IDH3B Isocitrate dehydrogenase [NAD] subunit beta, mitochondrial in Macaca fascicularis

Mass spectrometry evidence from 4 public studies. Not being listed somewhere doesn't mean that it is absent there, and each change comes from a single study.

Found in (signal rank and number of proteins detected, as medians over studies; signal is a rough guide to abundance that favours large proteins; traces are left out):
- cerebral cortex — rank 520 of 5300 (1 study)
- sperm — rank 290 of 1500 (1 study)
- spinal cord — rank 860 of 5200 (1 study)
- liver — rank 2000 of 4300 (1 study)

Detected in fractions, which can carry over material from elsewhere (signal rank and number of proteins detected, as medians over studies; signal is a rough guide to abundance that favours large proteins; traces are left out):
- cerebral cortex, synaptosomes — rank 280 of 7900 (1 study)